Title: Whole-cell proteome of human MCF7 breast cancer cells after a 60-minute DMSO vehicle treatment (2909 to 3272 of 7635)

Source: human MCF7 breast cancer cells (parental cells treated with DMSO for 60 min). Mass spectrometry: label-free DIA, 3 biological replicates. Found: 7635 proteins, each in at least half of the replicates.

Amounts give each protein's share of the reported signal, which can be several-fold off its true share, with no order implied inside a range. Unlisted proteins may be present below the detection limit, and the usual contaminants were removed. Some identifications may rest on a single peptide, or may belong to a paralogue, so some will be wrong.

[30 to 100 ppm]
• AARSD1
• ABI1
• AFG2A
• AK6
• ANAPC7
• ASF1A
• BIRC6
• C11orf98
• CBL
• CD46
• CELSR2
• CLP1
• CSNK2A1
• CUL4B
• CYP4F2
• DCTPP1
• DHRS13
• FAM3C
• FASTKD2
• FHOD1
• FUCA1
• GALM
• GCSH
• HDHD3
• HGFAC
• HTT
• IMPACT
• INTS11
• INTS6
• KNOP1
• MADD
• MEAK7
• MFSD10
• MT-CYB
• MTPAP
• NCK1
• NDUFA7
• NECAP2
• NME2P1
• NMRAL1
• NSUN4
• NUP153
• OSBPL2
• OTUD4
• P4HA2
• PDHX
• PEX16
• PHLDA2
• PML
• POLG2
• PPP1R3D
• PRKAG1
• PRKD2
• PSMG3
• PTPN6
• PXMP4
• RAB22A
• RAP2B
• RCE1
• RNF40
• RTCA
• SCAMP4
• SDHC
• SERPING1
• SIGIRR
• SIL1
• SLC27A3
• SLC35B1
• SNF8
• SPART
• SPOUT1
• STRN
• STX5
• SUN1
• TANC2
• TOLLIP
• TOR3A
• TTC19
• TTC9C
• UCKL1
• VAV2
• WASL
• YIF1A
• YIPF4
• YTHDF2
• ZC3H18

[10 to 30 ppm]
• ABCB7
• ABHD16A
• ACOX3
• AFDN
• AGO2
• ALG2
• ALKBH4
• ANAPC4
• ANAPC5
• APIP
• APP
• ARAF
• ARFGEF2
• ARIH1
• ARRB1
• ASAH1
• ASCC2
• ASH2L
• ATP2B1
• ATP6V0A2
• BABAM1
• BANF1
• CAMSAP3
• CAPN7
• CASK
• CCDC9
• CDC34
• CERT1
• CFAP298
• CHAMP1
• CHD8
• CHDH
• CHKA
• CHMP1A
• CHMP6
• CHTF18
• CHTOP
• CIAO2A
• CLN6
• CMSS1
• CMTR1
• CNOT2
• CNOT7
• COA3
• COA6
• COG2
• COMMD10
• COPS7B
• COQ6
• CPD
• CREG1
• CTSH
• CXorf38
• DAG1
• DCAF13
• DCTN6
• DCUN1D5
• DDX31
• DHX8
• DMAP1
• DNAAF10
• DNM1
• DPCD
• DPH2
• DPM3
• DYNLL1
• EARS2
• ECD
• EED
• EMD
• EML3
• ERCC6L
• ERGIC2
• EXD2
• EXOC8
• FAAH
• FNTA
• FOCAD
• FTO
• GAR1
• GATAD2B
• GLA
• GNB1L
• GNL3L
• GOPC
• GPATCH4
• GTF2A2
• GTPBP10
• H3-7
• HECTD3
• HGH1
• HMGCL
• IGF1R
• IGSF3
• INPPL1
• INTS10
• INTS2
• IPO11
• IPO8
• IQGAP3
• IRF9
• ITGAV
• KAT7
• KGD4
• KIFC1
• KTI12
• LAMTOR2
• LEMD2
• LIN7C
• LRSAM1
• LSM1
• LSR
• MAEA
• MAP7D3
• MAPK9
• MARK2
• MBD2
• MCU
• MED1
• METTL2A
• METTL3
• MFN1
• MFN2
• MISP
• MLPH
• MMTAG2
• MMUT
• MOB1A
• MPC2
• MPHOSPH10
• MPI
• MRPL12
• MRPL35
• MRPL54
• MRPS10
• MRPS12
• MRPS14
• MRPS21
• MT-ND1
• MTG1
• MTIF2
• MTMR14
• MYO18A
• NADSYN1
• NAE1
• NBN
• NFS1
• NFU1
• NMI
• NOA1
• NOL10
• NPC2
• NTHL1
• NUDT1
• NUDT3
• OCIAD2
• ODR4
• ORC5
• PALS2
• PARD3
• PARG
• PARN
• PARP9
• PCCA
• PDE6D
• PDPR
• PIK3C2A
• PIK3C3
• PIK3R4
• PKN1
• PLCD3
• POLE3
• POLG
• POMGNT1
• POP7
• PPFIA1
• PPIL2
• PPIP5K2
• PPM1F
• PPP2R5A
• PRPS1
• PRRC2A
• PRUNE1
• PTGFRN
• PTGR2
• PTGR3
• PTPN23
• PUM1
• QPCTL
• QSOX2
• RAB13
• RAB27B
• RAB3GAP1
• RAD21
• RALB
• RASA1
• RIPK1
• RNGTT
• ROCK2
• RPAP1
• RPL36A
• RPRD1A
• RPTOR
• RRP7A
• S100A7L2
• SAAL1
• SAFB
• SDHD
• SEC62
• SENP3
• SGPP1
• SIGMAR1
• SKIC3
• SLC25A19
• SLC25A22
• SLC33A1
• SLC37A4
• SLC39A11
• SLC4A2
• SMPDL3B
• SNAPIN
• SNRNP27
• SPAG7
• SPG21
• SPNS1
• STK10
• SYMPK
• SYVN1
• TAB1
• TADA2B
• TAP1
• TBC1D5
• TBK1
• TERF2
• THOC1
• TIMM21
• TLK2
• TMEM164
• TMEM256
• TMEM38B
• TMEM87A
• TMT1B
• TOE1
• TOR1AIP2
• TRIP4
• TRMT1
• TRMT5
• TSEN15
• TTF2
• TUBA4A
• TXNIP
• UAP1
• UBA3
• UCHL3
• UFSP2
• UQCC2
• URB1
• URB2
• USP11
• USP8
• UTP18
• VMA12
• VPS41
• VPS51
• WAPL
• WARS2
• WDR12
• WDR55
• WDR73
• YARS2
• YBX2
• YTHDF3
• ZCCHC4
• ZFYVE21
• ZNF512B
• ZNF598
• ZNF622
• ZZEF1